== Hypk (Huntingtin interacting protein K) in Rattus norvegicus [A0A8I6A9K9] ==

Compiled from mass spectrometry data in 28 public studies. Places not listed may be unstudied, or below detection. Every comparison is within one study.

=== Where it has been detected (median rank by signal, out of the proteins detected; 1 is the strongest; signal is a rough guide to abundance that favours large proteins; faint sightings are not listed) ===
bone marrow mesenchymal stromal cells	#2300 of 7300 (1 study)
astrocytes	#1700 of 3700 (1 study)
cardiomyocytes	#2000 of 4000 (3 studies, 900 to 2300)
heart	#2200 of 4400 (2 studies, 1200 to 3200)
testis	#2600 of 5600 (1 study)
PC12 cells	#2200 of 3700 (2 studies, 1800 to 2600)
hippocampus	#3200 of 8000 (3 studies, 1100 to 4200)
cardiac fibroblasts	#1900 of 2800 (1 study)
INS-1 cells	#2700 of 5000 (1 study)
left ventricle	#2900 of 5400 (1 study)
spinal cord	#3200 of 6700 (2 studies, 2400 to 4100)
right ventricle	#2900 of 5300 (1 study)
heart left ventricle	#2300 of 3400 (1 study)
INS-1E cells	#3200 of 6300 (2 studies, 1600 to 4800)
kidney	#3300 of 6500 (2 studies, 3200 to 3400)
skeletal muscle	#2400 of 3400 (1 study)
left atrium	#3200 of 5600 (1 study)
lung	#3900 of 7600 (2 studies, 3500 to 4300)
neurointermediate lobe of pituitary	#3800 of 7400 (2 studies, 3500 to 4200)
right atrium	#3400 of 5700 (1 study)
primitive heart tube	#3800 of 7100 (1 study)
heart primordium	#4000 of 7200 (1 study)
nucleus accumbens	#3700 of 5900 (2 studies, 2600 to 4700)

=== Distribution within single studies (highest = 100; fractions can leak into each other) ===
fractions of INS-1E cells: cytoplasm 100, whole 31, membranes 11, nucleus 6

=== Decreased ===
primary cells from DMBA-induced mammary tumours of female Wistar rats, expanded in culture | 3D spheroid culture vs 2D monolayer culture | 1.6× (n=5)

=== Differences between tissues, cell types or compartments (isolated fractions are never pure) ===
Rattus norvegicus INS-1E cells | cytoplasm vs total lysate | 2.1× higher (n=3)
Rattus norvegicus INS-1E cells | membrane fraction vs total lysate | 2.9× lower (n=3)
Rattus norvegicus INS-1E cells | nucleus vs total lysate | 5.8× lower (n=3)
Rattus norvegicus | testis vs kidney | 1.6× higher (n=4)